# Flavobacterium johnsoniae Fjoh_1951, Aconitase

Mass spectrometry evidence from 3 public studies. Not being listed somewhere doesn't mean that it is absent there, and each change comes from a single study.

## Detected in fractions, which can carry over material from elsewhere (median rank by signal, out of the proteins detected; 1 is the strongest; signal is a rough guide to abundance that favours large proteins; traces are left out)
- cultured cells, soluble fraction: rank 4 of 2400 (1 study)
- cultured cells, culture medium: rank 56 of 1200 (1 study)
- cultured cells, membranes: rank 200 of 1700 (2 studies, 57 to 350)
- cultured cells, outer membrane: rank 280 of 1800 (1 study)